# Protein abundance in vehicle-treated human Jurkat T-cell leukemia cells (rows 1–223 of 2682)

Jurkat cells, a human acute T-cell leukemia line, were treated with DMSO vehicle alone and their whole-cell proteome was measured by label-free mass spectrometry. The vehicle samples are the baseline for a study of PRLX-93936 and BMS-214662, clinically tested cytotoxic compounds (BMS-214662 was developed as a farnesyltransferase inhibitor) that the study shows act as molecular glues, binding the E3 ubiquitin ligase TRIM21 and directing it to degrade nuclear pore proteins (nucleoporins).

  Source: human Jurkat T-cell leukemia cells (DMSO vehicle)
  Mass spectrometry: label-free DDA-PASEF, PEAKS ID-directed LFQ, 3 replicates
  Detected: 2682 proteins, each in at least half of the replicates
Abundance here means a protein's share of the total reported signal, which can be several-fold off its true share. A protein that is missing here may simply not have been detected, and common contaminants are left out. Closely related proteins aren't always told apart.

rank,symbol,protein_id,name,share (ppm),detected_in
1,GAPDH,P04406,Glyceraldehyde-3-phosphate dehydrogenase,30000,3/3
2,HSPD1,P10809,"60 kDa heat shock protein, mitochondrial",24000,3/3
3,ENO1,P06733,Alpha-enolase,16000,3/3
4,HSPA8,P11142,Heat shock cognate 71 kDa protein,16000,3/3
5,HNRNPA2B1,P22626,Heterogeneous nuclear ribonucleoproteins A2/B1,16000,3/3
6,H4C1,P62805,Histone H4,13000,3/3
7,HSP90AA1,P07900,Heat shock protein HSP 90-alpha,11000,3/3
8,RPS19,P39019,Small ribosomal subunit protein eS19,9900,3/3
9,CCT4,P50991,T-complex protein 1 subunit delta,9200,3/3
10,MYH9,P35579,Myosin-9,8500,3/3
11,H1-5,P16401,Histone H1.5,8200,3/3
12,HSP90AB1,P08238,Heat shock protein HSP 90-beta,7800,3/3
13,RPL13,P26373,Large ribosomal subunit protein eL13,7500,3/3
14,EEF2,P13639,Elongation factor 2,7000,3/3
15,MSN,P26038,Moesin,6600,3/3
16,ALDOA,P04075,Fructose-bisphosphate aldolase A,6200,3/3
17,STMN1,P16949,Stathmin,6100,3/3
18,PPIA,P62937,Peptidyl-prolyl cis-trans isomerase A,6100,3/3
19,NCL,P19338,Nucleolin,5900,3/3
20,CCT5,P48643,T-complex protein 1 subunit epsilon,5800,3/3
21,PGK1,P00558,Phosphoglycerate kinase 1,5600,3/3
22,CCT8,P50990,T-complex protein 1 subunit theta,5500,3/3
23,RPL3,P39023,Large ribosomal subunit protein uL3,5500,3/3
24,PKM,P14618,Pyruvate kinase PKM,5300,3/3
25,HNRNPA3,P51991,Heterogeneous nuclear ribonucleoprotein A3,5200,3/3
26,LDHB,P07195,L-lactate dehydrogenase B chain,5100,3/3
27,RPL4,P36578,Large ribosomal subunit protein uL4,5100,3/3
28,RPS3A,P61247,Small ribosomal subunit protein eS1,5000,3/3
29,EEF1A1,P68104,Elongation factor 1-alpha 1,4800,3/3
30,HSPE1,P61604,"10 kDa heat shock protein, mitochondrial",4600,3/3
31,SERBP1,Q8NC51,SERPINE1 mRNA-binding protein 1,4500,3/3
32,CCT6A,P40227,T-complex protein 1 subunit zeta,4500,3/3
33,ATP5F1A,P25705,"ATP synthase F(1) complex subunit alpha, mitochondrial",4500,3/3
34,HSPA9,P38646,"Stress-70 protein, mitochondrial",4400,3/3
35,CCT2,P78371,T-complex protein 1 subunit beta,4400,3/3
36,HNRNPU,Q00839,Heterogeneous nuclear ribonucleoprotein U,4300,3/3
37,TKT,P29401,Transketolase,4300,3/3
38,RPL8,P62917,Large ribosomal subunit protein uL2,4300,3/3
39,PAICS,P22234,Bifunctional phosphoribosylaminoimidazole carboxylase/phosphoribosylaminoimidazole succinocarboxamide synthetase,4100,3/3
40,TMSB4X,P62328,Thymosin beta-4,4100,3/3
41,RPL11,P62913,Large ribosomal subunit protein uL5,4100,3/3
42,RPL34,P49207,Large ribosomal subunit protein eL34,4100,3/3
43,GPI,P06744,Glucose-6-phosphate isomerase,4100,3/3
44,NPM1,P06748,Nucleophosmin,4100,3/3
45,RPL24,P83731,Large ribosomal subunit protein eL24,3900,3/3
46,NME2,P22392,Nucleoside diphosphate kinase B,3700,3/3
47,HNRNPD,Q14103,Heterogeneous nuclear ribonucleoprotein D0,3700,3/3
48,LDHA,P00338,L-lactate dehydrogenase A chain,3700,3/3
49,ATIC,P31939,Bifunctional purine biosynthesis protein ATIC,3600,3/3
50,FABP5,Q01469,Fatty acid-binding protein 5,3600,3/3
51,RPL5,P46777,Large ribosomal subunit protein uL18,3600,3/3
52,HNRNPK,P61978,Heterogeneous nuclear ribonucleoprotein K,3500,3/3
53,STIP1,P31948,Stress-induced-phosphoprotein 1,3400,3/3
54,TCP1,P17987,T-complex protein 1 subunit alpha,3400,3/3
55,RPS6,P62753,Small ribosomal subunit protein eS6,3400,3/3
56,RPL19,P84098,Large ribosomal subunit protein eL19,3300,3/3
57,PFN1,P07737,Profilin-1,3300,3/3
58,XRCC6,P12956,X-ray repair cross-complementing protein 6,3200,3/3
59,RPL28,P46779,Large ribosomal subunit protein eL28,3100,3/3
60,RAN,P62826,GTP-binding nuclear protein Ran,3100,3/3
61,VCP,P55072,Transitional endoplasmic reticulum ATPase,3000,3/3
62,HSP90B1,P14625,Endoplasmin,3000,3/3
63,HNRNPA1,P09651,Heterogeneous nuclear ribonucleoprotein A1,3000,3/3
64,RPL7A,P62424,Large ribosomal subunit protein eL8,3000,3/3
65,RPL22,P35268,Large ribosomal subunit protein eL22,3000,3/3
66,CFL1,P23528,Cofilin-1,3000,3/3
67,CCT3,P49368,T-complex protein 1 subunit gamma,3000,3/3
68,IDH2,P48735,"Isocitrate dehydrogenase [NADP], mitochondrial",2900,3/3
69,RPS12,P25398,Small ribosomal subunit protein eS12,2900,3/3
70,RPS20,P60866,Small ribosomal subunit protein uS10,2900,3/3
71,ATP5F1B,P06576,"ATP synthase F(1) complex subunit beta, mitochondrial",2800,3/3
72,ADA,P00813,Adenosine deaminase,2800,3/3
73,RPS11,P62280,Small ribosomal subunit protein uS17,2800,3/3
74,RPS8,P62241,Small ribosomal subunit protein eS8,2800,3/3
75,RPL27A,P46776,Large ribosomal subunit protein uL15,2800,3/3
76,HNRNPDL,O14979,Heterogeneous nuclear ribonucleoprotein D-like,2800,3/3
77,HNRNPL,P14866,Heterogeneous nuclear ribonucleoprotein L,2800,3/3
78,RPS2,P15880,Small ribosomal subunit protein uS5,2600,3/3
79,CORO1A,P31146,Coronin-1A,2600,3/3
80,YWHAE,P62258,14-3-3 protein epsilon,2600,3/3
81,TPM4,P67936,Tropomyosin alpha-4 chain,2600,3/3
82,RPL21,P46778,Large ribosomal subunit protein eL21,2600,3/3
83,RPS25,P62851,Small ribosomal subunit protein eS25,2500,3/3
84,XRCC5,P13010,X-ray repair cross-complementing protein 5,2500,3/3
85,RPS18,P62269,Small ribosomal subunit protein uS13,2500,3/3
86,RPL23A,P62750,Large ribosomal subunit protein uL23,2400,3/3
87,HMGB1,P09429,High mobility group protein B1,2400,3/3
88,MDH2,P40926,"Malate dehydrogenase, mitochondrial",2400,3/3
89,RPS7,P62081,Small ribosomal subunit protein eS7,2400,3/3
90,PRDX1,Q06830,Peroxiredoxin-1,2400,3/3
91,H2AZ1,P0C0S5,Histone H2A.Z,2400,3/3
92,RANBP1,P43487,Ran-specific GTPase-activating protein,2400,3/3
93,CACYBP,Q9HB71,Calcyclin-binding protein,2300,3/3
94,RPS17,P08708,Small ribosomal subunit protein eS17,2300,3/3
95,RPS14,P62263,Small ribosomal subunit protein uS11,2300,3/3
96,HNRNPM,P52272,Heterogeneous nuclear ribonucleoprotein M,2300,3/3
97,RPL7,P18124,Large ribosomal subunit protein uL30,2200,3/3
98,HSPA5,P11021,Endoplasmic reticulum chaperone BiP,2200,3/3
99,VIM,P08670,Vimentin,2200,3/3
100,ARHGDIB,P52566,Rho GDP-dissociation inhibitor 2,2200,3/3
101,RPL10A,P62906,Large ribosomal subunit protein uL1,2200,3/3
102,RPS3,P23396,Small ribosomal subunit protein uS3,2200,3/3
103,YWHAZ,P63104,14-3-3 protein zeta/delta,2100,3/3
104,RPL35,P42766,Large ribosomal subunit protein uL29,2100,3/3
105,RPL36,Q9Y3U8,Large ribosomal subunit protein eL36,2100,3/3
106,FKBP1A,P62942,Peptidyl-prolyl cis-trans isomerase FKBP1A,2100,3/3
107,FUS,P35637,RNA-binding protein FUS,2100,3/3
108,RPL32,P62910,Large ribosomal subunit protein eL32,2100,3/3
109,RPSA,P08865,Small ribosomal subunit protein uS2,2100,3/3
110,PA2G4,Q9UQ80,Proliferation-associated protein 2G4,2100,3/3
111,PTGES3,Q15185,Prostaglandin E synthase 3,2000,3/3
112,RPL6,Q02878,Large ribosomal subunit protein eL6,2000,3/3
113,RPL18,Q07020,Large ribosomal subunit protein eL18,2000,3/3
114,YWHAQ,P27348,14-3-3 protein theta,2000,3/3
115,GDI2,P50395,Rab GDP dissociation inhibitor beta,2000,3/3
116,FKBP4,Q02790,Peptidyl-prolyl cis-trans isomerase FKBP4,2000,3/3
117,PSMD11,O00231,26S proteasome non-ATPase regulatory subunit 11,2000,3/3
118,RPS28,P62857,Small ribosomal subunit protein eS28,2000,3/3
119,RPL13A,P40429,Large ribosomal subunit protein uL13,2000,3/3
120,RPL31,P62899,Large ribosomal subunit protein eL31,1900,3/3
121,FLNA,P21333,Filamin-A,1900,3/3
122,H2BC26,Q8N257,Histone H2B type 3-B,1900,3/3
123,HSPH1,Q92598,Heat shock protein 105 kDa,1900,3/3
124,RPLP2,P05387,Large ribosomal subunit protein P2,1800,3/3
125,RPS24,P62847,Small ribosomal subunit protein eS24,1800,3/3
126,DHX9,Q08211,ATP-dependent RNA helicase A,1800,3/3
127,LMNB1,P20700,Lamin-B1,1800,3/3
128,PDIA3,P30101,Protein disulfide-isomerase A3,1800,3/3
129,EZR,P15311,Ezrin,1800,3/3
130,BANF1,O75531,Barrier-to-autointegration factor,1700,3/3
131,MATR3,P43243,Matrin-3,1700,3/3
132,RPL38,P63173,Large ribosomal subunit protein eL38,1700,3/3
133,EEF1B2,P24534,Elongation factor 1-beta,1700,3/3
134,RPS15,P62841,Small ribosomal subunit protein uS19,1700,3/3
135,ANP32B,Q92688,Acidic leucine-rich nuclear phosphoprotein 32 family member B,1700,3/3
136,ACLY,P53396,ATP-citrate synthase,1700,3/3
137,DDB1,Q16531,DNA damage-binding protein 1,1700,3/3
138,PARP1,P09874,Poly [ADP-ribose] polymerase 1,1700,3/3
139,TAGLN2,P37802,Transgelin-2,1600,3/3
140,HNRNPF,P52597,Heterogeneous nuclear ribonucleoprotein F,1600,3/3
141,GSTP1,P09211,Glutathione S-transferase P,1600,3/3
142,TLN1,Q9Y490,Talin-1,1600,3/3
143,PTMA,P06454,Prothymosin alpha,1600,3/3
144,RPS16,P62249,Small ribosomal subunit protein uS9,1500,3/3
145,NOLC1,Q14978,Nucleolar and coiled-body phosphoprotein 1,1500,3/3
146,SND1,Q7KZF4,Staphylococcal nuclease domain-containing protein 1,1500,3/3
147,KHSRP,Q92945,Far upstream element-binding protein 2,1500,3/3
148,CCT7,Q99832,T-complex protein 1 subunit eta,1500,3/3
149,PRDX5,P30044,"Peroxiredoxin-5, mitochondrial",1500,3/3
150,IMPDH2,P12268,Inosine-5'-monophosphate dehydrogenase 2,1500,3/3
151,RPL27,P61353,Large ribosomal subunit protein eL27,1500,3/3
152,EIF4A1,P60842,Eukaryotic initiation factor 4A-I,1500,3/3
153,EIF5A,P63241,Eukaryotic translation initiation factor 5A-1,1500,3/3
154,PTBP1,P26599,Polypyrimidine tract-binding protein 1,1500,3/3
155,MTHFD1,P11586,"C-1-tetrahydrofolate synthase, cytoplasmic",1500,3/3
156,USP14,P54578,Ubiquitin carboxyl-terminal hydrolase 14,1500,3/3
157,RHOA,P61586,Transforming protein RhoA,1400,3/3
158,ACTG1,P63261,"Actin, cytoplasmic 2",1400,3/3
159,CAP1,Q01518,Adenylyl cyclase-associated protein 1,1400,3/3
160,LCP1,P13796,Plastin-2,1400,3/3
161,PSMA6,P60900,Proteasome subunit alpha type-6,1400,3/3
162,PRDX3,P30048,"Thioredoxin-dependent peroxide reductase, mitochondrial",1400,3/3
163,SNRPD2,P62316,Small nuclear ribonucleoprotein Sm D2,1400,3/3
164,RPL36AL,Q969Q0,Ribosomal protein eL42-like,1400,3/3
165,MKI67,P46013,Proliferation marker protein Ki-67,1400,3/3
166,RPL35A,P18077,Large ribosomal subunit protein eL33,1400,3/3
167,NME1,P15531,Nucleoside diphosphate kinase A,1400,3/3
168,SRP14,P37108,Signal recognition particle 14 kDa protein,1400,3/3
169,AIP,O00170,AH receptor-interacting protein,1400,3/3
170,TPI1,P60174,Triosephosphate isomerase,1300,3/3
171,TRIM28,Q13263,Transcription intermediary factor 1-beta,1300,3/3
172,PSMC2,P35998,26S proteasome regulatory subunit 7,1300,3/3
173,HMGB1P1,B2RPK0,High mobility group protein B1-like 1,1300,3/3
174,RPL17,P18621,Large ribosomal subunit protein uL22,1300,3/3
175,TMSB10,P63313,Thymosin beta-10,1300,3/3
176,RPS29,P62273,Small ribosomal subunit protein uS14,1300,3/3
177,ACTB,P60709,"Actin, cytoplasmic 1",1300,3/3
178,H2BC1,Q96A08,Histone H2B type 1-A,1300,2/3
179,PGAM1,P18669,Phosphoglycerate mutase 1,1300,3/3
180,RPL30,P62888,Large ribosomal subunit protein eL30,1300,3/3
181,WDR1,O75083,WD repeat-containing protein 1,1300,3/3
182,EPRS1,P07814,Bifunctional glutamate/proline--tRNA ligase,1300,3/3
183,PCNA,P12004,Proliferating cell nuclear antigen,1300,3/3
184,ST13,P50502,Hsc70-interacting protein,1300,3/3
185,NUMA1,Q14980,Nuclear mitotic apparatus protein 1,1300,3/3
186,SFPQ,P23246,"Splicing factor, proline- and glutamine-rich",1200,3/3
187,ANXA6,P08133,Annexin A6,1200,3/3
188,HNRNPA1L3,A0A2R8Y4L2,Heterogeneous nuclear ribonucleoprotein A1-like 3,1200,3/3
189,DDX5,P17844,Probable ATP-dependent RNA helicase DDX5,1200,3/3
190,ATP5PO,P48047,"ATP synthase peripheral stalk subunit OSCP, mitochondrial",1200,3/3
191,TUBB,P07437,Tubulin beta chain,1200,3/3
192,SRSF2,Q01130,Serine/arginine-rich splicing factor 2,1200,3/3
193,RPS21,P63220,Small ribosomal subunit protein eS21,1200,3/3
194,ERH,P84090,Enhancer of rudimentary homolog,1200,3/3
195,MACROH2A1,O75367,Core histone macro-H2A.1,1200,3/3
196,PPIB,P23284,Peptidyl-prolyl cis-trans isomerase B,1200,3/3
197,EIF4A3,P38919,Eukaryotic initiation factor 4A-III,1200,3/3
198,RALY,Q9UKM9,RNA-binding protein Raly,1200,3/3
199,IMMT,Q16891,MICOS complex subunit MIC60,1200,3/3
200,MCM7,P33993,DNA replication licensing factor MCM7,1200,3/3
201,HNRNPAB,Q99729,Heterogeneous nuclear ribonucleoprotein A/B,1200,3/3
202,RPS4X,P62701,"Small ribosomal subunit protein eS4, X isoform",1200,3/3
203,EIF4B,P23588,Eukaryotic translation initiation factor 4B,1200,3/3
204,ARCN1,P48444,Coatomer subunit delta,1200,3/3
205,CALR,P27797,Calreticulin,1200,3/3
206,MYH10,P35580,Myosin-10,1100,3/3
207,RPL37A,P61513,Large ribosomal subunit protein eL43,1100,3/3
208,RPL14,P50914,Large ribosomal subunit protein eL14,1100,3/3
209,HSPA4,P34932,Heat shock 70 kDa protein 4,1100,3/3
210,RPLP0,P05388,Large ribosomal subunit protein uL10,1100,3/3
211,RPS13,P62277,Small ribosomal subunit protein uS15,1100,3/3
212,PGD,P52209,"6-phosphogluconate dehydrogenase, decarboxylating",1100,3/3
213,NONO,Q15233,Non-POU domain-containing octamer-binding protein,1100,3/3
214,HINT1,P49773,Adenosine 5'-monophosphoramidase HINT1,1100,3/3
215,HMGB2,P26583,High mobility group protein B2,1100,3/3
216,CLIC1,O00299,Chloride intracellular channel protein 1,1100,3/3
217,MAT2A,P31153,S-adenosylmethionine synthase isoform type-2,1100,3/3
218,RPL29,P47914,Large ribosomal subunit protein eL29,1100,3/3
219,P4HB,P07237,Protein disulfide-isomerase,1000,3/3
220,RPS9,P46781,Small ribosomal subunit protein uS4,1000,3/3
221,RACK1,P63244,Small ribosomal subunit protein RACK1,1000,3/3
222,MCM6,Q14566,DNA replication licensing factor MCM6,1000,3/3
223,GART,P22102,Trifunctional purine biosynthetic protein adenosine-3,1000,3/3

Glycolytic enzymes (GAPDH, ENO1, ALDOA, PGK1, PKM), chaperones including HSPD1, HSPA8, HSP90 and the CCT chaperonin subunits, and ribosomal proteins make up most of the top of the list, as expected for a rapidly dividing cultured cell line. The purine synthesis enzymes PAICS and ATIC rank highly, which fits a proliferating leukemia line with a high demand for nucleotides.